== SPAC644.05c Probable deoxyuridine 5'-triphosphate nucleotidohydrolase in Schizosaccharomyces pombe ==

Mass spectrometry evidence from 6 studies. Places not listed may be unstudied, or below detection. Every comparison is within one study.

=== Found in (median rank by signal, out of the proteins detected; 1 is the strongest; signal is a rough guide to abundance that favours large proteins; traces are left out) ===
- cultured cells | rank 640 of 1800 (4 studies, 560 to 1000)

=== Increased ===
- fission yeast p41-nmt1:slp1 cells grown in EMM; thiamine (3 h, slp1 repression) vs no thiamine (3 h): 2.2x (n=4)
- fission yeast p41-nmt1:slp1 cells grown in EMM; thiamine (4 h, slp1 repression) vs 0 h: 2x (n=4)
- fission yeast p41-nmt1:slp1 cells grown in EMM; thiamine (5 h, slp1 repression) vs 0 h: 2.2x (n=4)
- fission yeast p41-nmt1:slp1 cells grown in EMM; thiamine (6 h, slp1 repression) vs 0 h: 2x (n=4)
- Schizosaccharomyces pombe whole-cell lysates; phosphate-free medium for 8 h vs before starvation: 1.3x
- culture medium of Schizosaccharomyces pombe cells grown in defined synthetic medium for 12 h; phosphate starvation for 12 h vs phosphate-replete medium: 5.1x (n=3)